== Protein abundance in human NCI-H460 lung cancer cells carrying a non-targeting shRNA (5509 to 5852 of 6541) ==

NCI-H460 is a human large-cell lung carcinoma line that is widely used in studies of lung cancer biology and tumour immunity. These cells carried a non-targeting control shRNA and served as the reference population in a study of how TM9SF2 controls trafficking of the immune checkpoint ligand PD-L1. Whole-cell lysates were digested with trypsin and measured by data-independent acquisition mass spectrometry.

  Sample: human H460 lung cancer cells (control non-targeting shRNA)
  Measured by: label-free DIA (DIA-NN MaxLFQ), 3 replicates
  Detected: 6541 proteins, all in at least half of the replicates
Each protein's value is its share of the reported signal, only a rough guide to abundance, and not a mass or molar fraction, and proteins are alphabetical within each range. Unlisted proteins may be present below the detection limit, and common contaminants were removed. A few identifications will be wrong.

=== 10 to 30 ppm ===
gene,accession,name
AAK1,Q2M2I8,AP2-associated protein kinase 1
ABHD18,Q0P651,Protein ABHD18
ABHD6,Q9BV23,Monoacylglycerol lipase ABHD6
ACBD5,Q5T8D3,Acyl-CoA-binding domain-containing protein 5
ACOX3,O15254,Peroxisomal acyl-coenzyme A oxidase 3
ADGRE5,P48960,Adhesion G protein-coupled receptor E5
ADSS1,Q8N142,Adenylosuccinate synthetase isozyme 1
AFTPH,Q6ULP2,Aftiphilin
AKAP12,Q02952,A-kinase anchor protein 12
AKNA,Q7Z591,Microtubule organization protein AKNA
ALKBH6,Q3KRA9,Probable RNA/DNA demethylase ALKBH6
AMBRA1,Q9C0C7,Activating molecule in BECN1-regulated autophagy protein 1
ANGEL2,Q5VTE6,Protein angel homolog 2
AP3M2,P53677,AP-3 complex subunit mu-2
AP4M1,O00189,AP-4 complex subunit mu-1
APH1A,Q96BI3,Gamma-secretase subunit APH-1A
APLP2,Q06481,Amyloid beta precursor like protein 2
APOBR,Q0VD83,Apolipoprotein B receptor
ARHGAP11A,Q6P4F7,Rho GTPase-activating protein 11A
ARHGAP21,Q5T5U3,Rho GTPase-activating protein 21
ARHGAP5,Q13017,Rho GTPase-activating protein 5
ARNT,P27540,Aryl hydrocarbon receptor nuclear translocator
ATF6B,Q99941,Cyclic AMP-dependent transcription factor ATF-6 beta
ATG101,Q9BSB4,Autophagy-related protein 101
ATG2B,Q96BY7,Autophagy-related protein 2 homolog B
AVEN,Q9NQS1,Cell death regulator Aven
BAG4,O95429,BAG family molecular chaperone regulator 4
BANP,Q8N9N5,Protein BANP
BARD1,Q99728,BRCA1-associated RING domain protein 1
BCORL1,Q5H9F3,BCL-6 corepressor-like protein 1
BRD9,Q9H8M2,Bromodomain-containing protein 9
C2CD2,Q9Y426,C2 domain-containing protein 2
C2orf76,Q3KRA6,UPF0538 protein C2orf76
C3orf33,Q6P1S2,Protein C3orf33
C6orf89,Q6UWU4,Bombesin receptor-activated protein C6orf89
C7orf25,Q9BPX7,UPF0415 protein C7orf25
CCDC90B,Q9GZT6,"Coiled-coil domain-containing protein 90B, mitochondrial"
CDCA7L,Q96GN5,Cell division cycle-associated 7-like protein
CDKN1C,P49918,Cyclin-dependent kinase inhibitor 1C
CDKN2C,P42773,Cyclin-dependent kinase 4 inhibitor C
CECR2,Q9BXF3,Chromatin remodeling regulator CECR2
CEMIP2,Q9UHN6,Cell surface hyaluronidase CEMIP2
CENPP,Q6IPU0,Centromere protein P
CENPX,A8MT69,Centromere protein X
CEP192,Q8TEP8,Centrosomal protein of 192 kDa
CEP250,Q9BV73,Centrosome-associated protein CEP250
CEP41,Q9BYV8,Centrosomal protein of 41 kDa
CLEC16A,Q2KHT3,Protein CLEC16A
CLK4,Q9HAZ1,Dual specificity protein kinase CLK4
CLN5,O75503,Bis(monoacylglycero)phosphate synthase CLN5
CLYBL,Q8N0X4,"Citramalyl-CoA lyase, mitochondrial"
CNOT4,O95628,CCR4-NOT transcription complex subunit 4
CNOT6,Q9ULM6,CCR4-NOT transcription complex subunit 6
COL23A1,Q86Y22,Collagen alpha-1(XXIII) chain
COMMD6,Q7Z4G1,COMM domain-containing protein 6
COMMD9,Q9P000,COMM domain-containing protein 9
COP1,Q8NHY2,E3 ubiquitin-protein ligase COP1
CRACR2A,Q9BSW2,EF-hand calcium-binding domain-containing protein 4B
CRYAB,P02511,Alpha-crystallin B chain
CTDNEP1,O95476,CTD nuclear envelope phosphatase 1
CTNNBIP1,Q9NSA3,Beta-catenin-interacting protein 1
CUEDC2,Q9H467,CUE domain-containing protein 2
CUL9,Q8IWT3,Cullin-9
DAPK1,P53355,Death-associated protein kinase 1
DENND6A,Q8IWF6,Protein DENND6A
DIP2A,Q14689,Disco-interacting protein 2 homolog A
DNMT3B,Q9UBC3,DNA (cytosine-5)-methyltransferase 3B
DNTTIP1,Q9H147,Deoxynucleotidyltransferase terminal-interacting protein 1
DPH7,Q9BTV6,Diphthine methyltransferase
DUSP11,O75319,RNA/RNP complex-1-interacting phosphatase
EDEM3,Q9BZQ6,ER degradation-enhancing alpha-mannosidase-like protein 3
EIF4EBP2,Q13542,Eukaryotic translation initiation factor 4E-binding protein 2
EPG5,Q9HCE0,Ectopic P granules protein 5 homolog
ERCC5,P28715,DNA excision repair protein ERCC-5
ERG28,Q9UKR5,Ergosterol biosynthetic protein 28 homolog
ERN1,O75460,Serine/threonine-protein kinase/endoribonuclease IRE1
FAM3A,P98173,Protein FAM3A
FANCE,Q9HB96,Fanconi anemia group E protein
FBXL19,Q6PCT2,F-box/LRR-repeat protein 19
FBXL6,Q8N531,F-box/LRR-repeat protein 6
FBXO45,P0C2W1,F-box/SPRY domain-containing protein 1
FLVCR1,Q9Y5Y0,Choline/ethanolamine transporter FLVCR1
FNIP1,Q8TF40,Folliculin-interacting protein 1
FOXP4,Q8IVH2,Forkhead box protein P4
FUT8,Q9BYC5,"Alpha-(1,6)-fucosyltransferase"
FYN,P06241,Tyrosine-protein kinase Fyn
GBA2,Q9HCG7,Non-lysosomal glucosylceramidase
GGT7,Q9UJ14,Glutathione hydrolase 7
GIPC3,Q8TF64,PDZ domain-containing protein GIPC3
GNPDA2,Q8TDQ7,Glucosamine-6-phosphate deaminase 2
GPATCH1,Q9BRR8,G patch domain-containing protein 1
GPATCH2,Q9NW75,G patch domain-containing protein 2
GPS2,Q13227,G protein pathway suppressor 2
GYPA,P02724,Glycophorin-A
HEATR5A,Q86XA9,HEAT repeat-containing protein 5A
HEATR6,Q6AI08,HEAT repeat-containing protein 6
IKZF4,Q9H2S9,Zinc finger protein Eos
INIP,Q9NRY2,SOSS complex subunit C
INPP5K,Q9BT40,Inositol polyphosphate 5-phosphatase K
IQSEC2,Q5JU85,IQ motif and SEC7 domain-containing protein 2
ITPR1,Q14643,"Inositol 1,4,5-trisphosphate-gated calcium channel ITPR1"
JADE2,Q9NQC1,E3 ubiquitin-protein ligase Jade-2
KANSL3,Q9P2N6,KAT8 regulatory NSL complex subunit 3
KCTD10,Q9H3F6,BTB/POZ domain-containing adapter for CUL3-mediated RhoA degradation protein 3
KDM4B,O94953,Lysine-specific demethylase 4B
KDM5A,P29375,Lysine-specific demethylase 5A
KEL,P23276,Kell blood group glycoprotein
KHNYN,O15037,Protein KHNYN
KIF1B,O60333,Kinesin-like protein KIF1B
KIF3A,Q9Y496,Kinesin-like protein KIF3A
KIF3B,O15066,Kinesin-like protein KIF3B
KLHL11,Q9NVR0,Kelch-like protein 11
KMT2C,Q8NEZ4,Histone-lysine N-methyltransferase 2C
LIG4,P49917,DNA ligase 4
LMTK2,Q8IWU2,Serine/threonine-protein kinase LMTK2
LPIN2,Q92539,Phosphatidate phosphatase LPIN2
LRIF1,Q5T3J3,Ligand-dependent nuclear receptor-interacting factor 1
LRRC8D,Q7L1W4,Volume-regulated anion channel subunit LRRC8D
LSM14B,Q9BX40,Protein LSM14 homolog B
MAN2A1,Q16706,Alpha-mannosidase 2
MAN2B2,Q9Y2E5,Epididymis-specific alpha-mannosidase
MANEA,Q5SRI9,"Glycoprotein endo-alpha-1,2-mannosidase"
MAST4,O15021,Microtubule-associated serine/threonine-protein kinase 4
MBD4,O95243,Methyl-CpG-binding domain protein 4
MCAM,P43121,Cell surface glycoprotein MUC18
MED13L,Q71F56,Mediator of RNA polymerase II transcription subunit 13-like
MED26,O95402,Mediator of RNA polymerase II transcription subunit 26
MEF2C,Q06413,Myocyte-specific enhancer factor 2C
MFSD1,Q9H3U5,Lysosomal dipeptide transporter MFSD1
MIF4GD,A9UHW6,MIF4G domain-containing protein
MITD1,Q8WV92,MIT domain-containing protein 1
MLF2,Q15773,Myeloid leukemia factor 2
MLLT10,P55197,Protein AF-10
MPRIP,Q6WCQ1,Myosin phosphatase Rho-interacting protein
MRTFA,Q969V6,Myocardin-related transcription factor A
MTCL2,O94964,Microtubule cross-linking factor 2
MTHFSD,Q2M296,Methenyltetrahydrofolate synthase domain-containing protein
MTMR3,Q13615,"Phosphatidylinositol-3,5-bisphosphate 3-phosphatase MTMR3"
MUTYH,Q9UIF7,Adenine DNA glycosylase
MYO1F,O00160,Unconventional myosin-If
MYSM1,Q5VVJ2,Deubiquitinase MYSM1
NCOA1,Q15788,Nuclear receptor coactivator 1
NCOA7,Q8NI08,Nuclear receptor coactivator 7
NEBL,O76041,Nebulette
NEK1,Q96PY6,Serine/threonine-protein kinase Nek1
NFRKB,Q6P4R8,Nuclear factor related to kappa-B-binding protein
NPRL3,Q12980,GATOR1 complex protein NPRL3
NR1H2,P55055,Oxysterols receptor LXR-beta
NUDT15,Q9NV35,Nucleotide triphosphate diphosphatase NUDT15
OBI1,Q5W0B1,ORC ubiquitin ligase 1
P2RX4,Q99571,P2X purinoceptor 4
P4HA2,O15460,Prolyl 4-hydroxylase subunit alpha-2
PACC1,Q9H813,Proton-activated chloride channel
PCLAF,Q15004,PCNA-associated factor
PCYOX1L,Q8NBM8,Prenylcysteine oxidase 1-like
PDK3,Q15120,"[Pyruvate dehydrogenase (acetyl-transferring)] kinase isozyme 3, mitochondrial"
PEX10,O60683,Peroxisome biogenesis factor 10
PHF20L1,A8MW92,PHD finger protein 20-like protein 1
PIGA,P37287,Phosphatidylinositol N-acetylglucosaminyltransferase subunit A
PISD,Q9UG56,"Phosphatidylserine decarboxylase proenzyme, mitochondrial"
POC5,Q8NA72,Centrosomal protein POC5
POT1,Q9NUX5,Protection of telomeres protein 1
PPFIBP1,Q86W92,Liprin-beta-1
PRKX,P51817,cAMP-dependent protein kinase catalytic subunit PRKX
PSD4,Q8NDX1,PH and SEC7 domain-containing protein 4
PTBP2,Q9UKA9,Polypyrimidine tract-binding protein 2
RAB12,Q6IQ22,Ras-related protein Rab-12
RAB43,Q86YS6,Ras-related protein Rab-43
RAB5IF,Q9BUV8,GEL complex subunit OPTI
RABEP2,Q9H5N1,Rab GTPase-binding effector protein 2
RAD54L,Q92698,DNA repair and recombination protein RAD54-like
RAI1,Q7Z5J4,Retinoic acid-induced protein 1
RBIS,Q8N0T1,Ribosomal biogenesis factor
RBL2,Q08999,Retinoblastoma-like protein 2
RBM15B,Q8NDT2,Putative RNA-binding protein 15B
RBM18,Q96H35,Probable RNA-binding protein 18
RCN3,Q96D15,Reticulocalbin-3
RFWD3,Q6PCD5,E3 ubiquitin-protein ligase RFWD3
RFX5,P48382,DNA-binding protein RFX5
RIC1,Q4ADV7,Guanine nucleotide exchange factor subunit RIC1
RIGI,O95786,Antiviral innate immune response receptor RIG-I
RNF115,Q9Y4L5,E3 ubiquitin-protein ligase RNF115
RNF149,Q8NC42,E3 ubiquitin-protein ligase RNF149
RNF170,Q96K19,E3 ubiquitin-protein ligase RNF170
RNF34,Q969K3,E3 ubiquitin-protein ligase RNF34
ROGDI,Q9GZN7,Protein rogdi homolog
RPS24,P62847,Small ribosomal subunit protein eS24
RSBN1L,Q6PCB5,Lysine-specific demethylase RSBN1L
S100PBP,Q96BU1,S100P-binding protein
SAMD1,Q6SPF0,Sterile alpha motif domain-containing protein 1
SFXN5,Q8TD22,Sideroflexin-5
SHARPIN,Q9H0F6,Sharpin
SIL1,Q9H173,Nucleotide exchange factor SIL1
SLC11A2,P49281,Natural resistance-associated macrophage protein 2
SLC4A2,P04920,Anion exchange protein 2
SMAD5,Q99717,Mothers against decapentaplegic homolog 5
SMUG1,Q53HV7,Single-strand selective monofunctional uracil DNA glycosylase
SNRNP48,Q6IEG0,U11/U12 small nuclear ribonucleoprotein 48 kDa protein
SNX18,Q96RF0,Sorting nexin-18
SOAT1,P35610,Sterol O-acyltransferase 1
SP2,Q02086,Transcription factor Sp2
SPRY4,Q9C004,Protein sprouty homolog 4
SRR,Q9GZT4,Serine racemase
SS18L1,O75177,Calcium-responsive transactivator
SSNA1,O43805,Microtubule nucleation factor SSNA1
ST7,Q9NRC1,Suppressor of tumorigenicity 7 protein
STAR,P49675,"Steroidogenic acute regulatory protein, mitochondrial"
STIM2,Q9P246,Stromal interaction molecule 2
STYX,Q8WUJ0,Serine/threonine/tyrosine-interacting protein
TAF1,P21675,Transcription initiation factor TFIID subunit 1
TAF1C,Q15572,TATA box-binding protein-associated factor RNA polymerase I subunit C
TAF1D,Q9H5J8,TATA box-binding protein-associated factor RNA polymerase I subunit D
TBC1D4,O60343,TBC1 domain family member 4
TBL1X,O60907,F-box-like/WD repeat-containing protein TBL1X
TCF3,P15923,Transcription factor E2-alpha
TEAD4,Q15561,Transcriptional enhancer factor TEF-3
TEX14,Q8IWB6,Inactive serine/threonine-protein kinase TEX14
TFAP2B,Q92481,Transcription factor AP-2-beta
TFDP1,Q14186,Transcription factor Dp-1
TGFBR1,P36897,TGF-beta receptor type-1
TGFBR3,Q03167,Transforming growth factor beta receptor type 3
TIMP1,P01033,Metalloproteinase inhibitor 1
TM7SF3,Q9NS93,Transmembrane 7 superfamily member 3
TNFAIP2,Q03169,Tumor necrosis factor alpha-induced protein 2
TNRC6A,Q8NDV7,Trinucleotide repeat-containing gene 6A protein
TPRG1L,Q5T0D9,Tumor protein p63-regulated gene 1-like protein
TPST2,O60704,Protein-tyrosine sulfotransferase 2
TRAPPC10,P48553,Trafficking protein particle complex subunit 10
TRAPPC2/TRAPPC2B,P0DI81,Trafficking protein particle complex subunit 2
TRIM32,Q13049,E3 ubiquitin-protein ligase TRIM32
TRIM47,Q96LD4,E3 ubiquitin-protein ligase TRIM47
TRIM59,Q8IWR1,Tripartite motif-containing protein 59
TRPC4AP,Q8TEL6,Short transient receptor potential channel 4-associated protein
TRPS1,Q9UHF7,Zinc finger transcription factor Trps1
TSC1,Q92574,Hamartin
TTC21B,Q7Z4L5,Tetratricopeptide repeat protein 21B
TUBGCP6,Q96RT7,Gamma-tubulin complex component 6
UBN1,Q9NPG3,Ubinuclein-1
ULBP1,Q9BZM6,UL16-binding protein 1
UPF3A,Q9H1J1,Regulator of nonsense transcripts 3A
URGCP,Q8TCY9,Up-regulator of cell proliferation
USP28,Q96RU2,Ubiquitin carboxyl-terminal hydrolase 28
USP4,Q13107,Ubiquitin carboxyl-terminal hydrolase 4
VPS41,P49754,Vacuolar protein sorting-associated protein 41 homolog
WDR89,Q96FK6,WD repeat-containing protein 89
WDSUB1,Q8N9V3,"WD repeat, SAM and U-box domain-containing protein 1"
XRCC3,O43542,DNA repair protein XRCC3
ZC3H12A,Q5D1E8,Endoribonuclease ZC3H12A
ZCCHC9,Q8N567,Zinc finger CCHC domain-containing protein 9
ZCRB1,Q8TBF4,Zinc finger CCHC-type and RNA-binding motif-containing protein 1
ZDHHC14,Q8IZN3,Palmitoyltransferase ZDHHC14
ZFYVE1,Q9HBF4,Zinc finger FYVE domain-containing protein 1
ZKSCAN1,P17029,Zinc finger protein with KRAB and SCAN domains 1
ZNF146,Q15072,Zinc finger protein OZF
ZNF277,Q9NRM2,Zinc finger protein 277
ZNF292,O60281,Zinc finger protein 292
ZNF384,Q8TF68,Zinc finger protein 384
ZNF414,Q96IQ9,Zinc finger protein 414
ZNF507,Q8TCN5,Zinc finger protein 507
ZNF574,Q6ZN55,Zinc finger protein 574
ZNF740,Q8NDX6,Zinc finger protein 740

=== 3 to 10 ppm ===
gene_name,accession,protein_name
ABCA3,Q99758,Phospholipid-transporting ATPase ABCA3
ADAMTSL4,Q6UY14,ADAMTS-like protein 4
AKIRIN2,Q53H80,Akirin-2
ALG3,Q92685,"Dol-P-Man:Man(5)GlcNAc(2)-PP-Dol alpha-1,3-mannosyltransferase"
ALKBH8,Q96BT7,tRNA (carboxymethyluridine(34)-5-O)-methyltransferase ALKBH8
AP1G2,O75843,AP-1 complex subunit gamma-like 2
AP3S2,P59780,AP-3 complex subunit sigma-2
ARHGEF11,O15085,Rho guanine nucleotide exchange factor 11
ATF3,P18847,Cyclic AMP-dependent transcription factor ATF-3
ATP7B,P35670,Copper-transporting ATPase 2
ATXN7L2,Q5T6C5,Ataxin-7-like protein 2
CCDC88C,Q9P219,Protein Daple
CDC6,Q99741,Cell division control protein 6 homolog
CEP78,Q5JTW2,Centrosomal protein of 78 kDa
COA5,Q86WW8,Cytochrome c oxidase assembly factor 5
CREBBP,Q92793,CREB-binding protein
DOCK6,Q96HP0,Dedicator of cytokinesis protein 6
DUSP3,P51452,Dual specificity protein phosphatase 3
EIF4ENIF1,Q9NRA8,Eukaryotic translation initiation factor 4E transporter
FANCG,O15287,Fanconi anemia group G protein
FBXO17,Q96EF6,F-box only protein 17
FBXO42,Q6P3S6,F-box only protein 42
FIG4,Q92562,Polyphosphoinositide phosphatase
GAB1,Q13480,GRB2-associated-binding protein 1
HROB,Q8N3J3,Homologous recombination OB-fold protein
ING5,Q8WYH8,Inhibitor of growth protein 5
IRS2,Q9Y4H2,Insulin receptor substrate 2
JAK2,O60674,Tyrosine-protein kinase JAK2
JMY,Q8N9B5,Junction-mediating and -regulatory protein
KDM3A,Q9Y4C1,Lysine-specific demethylase 3A
KLHDC8B,Q8IXV7,Kelch domain-containing protein 8B
KLHL7,Q8IXQ5,Kelch-like protein 7
MDK,P21741,Midkine
MED19,A0JLT2,Mediator of RNA polymerase II transcription subunit 19
MED29,Q9NX70,Mediator of RNA polymerase II transcription subunit 29
METTL18,O95568,Histidine protein methyltransferase 1 homolog
MGAT1,P26572,"Alpha-1,3-mannosyl-glycoprotein 2-beta-N-acetylglucosaminyltransferase"
MSL1,Q68DK7,Male-specific lethal 1 homolog
MUS81,Q96NY9,Structure-specific endonuclease subunit MUS81
NAGPA,Q9UK23,N-acetylglucosamine-1-phosphodiester alpha-N-acetylglucosaminidase
NAIF1,Q69YI7,Nuclear apoptosis-inducing factor 1
NAXD,Q8IW45,ATP-dependent (S)-NAD(P)H-hydrate dehydratase
NCOA2,Q15596,Nuclear receptor coactivator 2
NCOA6,Q14686,Nuclear receptor coactivator 6
NEK3,P51956,Serine/threonine-protein kinase Nek3
NOCT,Q9UK39,Nocturnin
NRBP2,Q9NSY0,Nuclear receptor-binding protein 2
NSD2,O96028,Histone-lysine N-methyltransferase NSD2
NUDT14,O95848,Uridine diphosphate glucose pyrophosphatase NUDT14
NUP42,O15504,Nucleoporin NUP42
PIBF1,Q8WXW3,Progesterone-induced-blocking factor 1
PLEKHO2,Q8TD55,Pleckstrin homology domain-containing family O member 2
POM121,Q96HA1,Nuclear envelope pore membrane protein POM 121
POMK,Q9H5K3,Protein O-mannose kinase
PPFIA3,O75145,Liprin-alpha-3
PPP3CB,P16298,Serine/threonine-protein phosphatase 2B catalytic subunit beta isoform
PSMB10,P40306,Proteasome subunit beta type-10
PTPRA,P18433,Receptor-type tyrosine-protein phosphatase alpha
RAD51D,O75771,DNA repair protein RAD51 homolog 4
REX1BD,Q96EN9,Required for excision 1-B domain-containing protein
RHPN2,Q8IUC4,Rhophilin-2
SACS,Q9NZJ4,Sacsin
SERPINF1,P36955,Pigment epithelium-derived factor
SETD1B,Q9UPS6,Histone-lysine N-methyltransferase SETD1B
SH3BP2,P78314,SH3 domain-binding protein 2
SP110,Q9HB58,Sp110 nuclear body protein
SREK1IP1,Q8N9Q2,Protein SREK1IP1
STARD3,Q14849,StAR-related lipid transfer protein 3
STXBP4,Q6ZWJ1,Syntaxin-binding protein 4
TBCK,Q8TEA7,TBC domain-containing protein kinase-like protein
UBE2J2,Q8N2K1,Ubiquitin-conjugating enzyme E2 J2
USP38,Q8NB14,Ubiquitin carboxyl-terminal hydrolase 38
VMA12,Q8N511,Vacuolar ATPase assembly protein VMA12
WASL,O00401,Actin nucleation-promoting factor WASL
WIPI1,Q5MNZ9,WD repeat domain phosphoinositide-interacting protein 1
ZC3H3,Q8IXZ2,Zinc finger CCCH domain-containing protein 3
ZFYVE19,Q96K21,Abscission/NoCut checkpoint regulator
ZFYVE26,Q68DK2,Zinc finger FYVE domain-containing protein 26
ZMYND11,Q15326,Zinc finger MYND domain-containing protein 11
ZNF100,Q8IYN0,Zinc finger protein 100
ZNF184,Q99676,Zinc finger protein 184
ZNF317,Q96PQ6,Zinc finger protein 317
ZNF800,Q2TB10,Zinc finger protein 800